## AABR07007121.1 60S ribosomal protein L7a, Rattus norvegicus

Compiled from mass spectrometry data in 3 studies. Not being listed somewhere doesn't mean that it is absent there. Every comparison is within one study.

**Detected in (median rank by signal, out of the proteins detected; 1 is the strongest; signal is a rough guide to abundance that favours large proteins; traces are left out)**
liver microtissues | #69 of 880 (1 study)
atrial cardiomyocytes | #570 of 4400 (1 study)

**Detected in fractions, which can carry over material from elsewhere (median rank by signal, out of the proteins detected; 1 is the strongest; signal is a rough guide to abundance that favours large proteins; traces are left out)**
liver, microsomes | #32 of 5400 (1 study)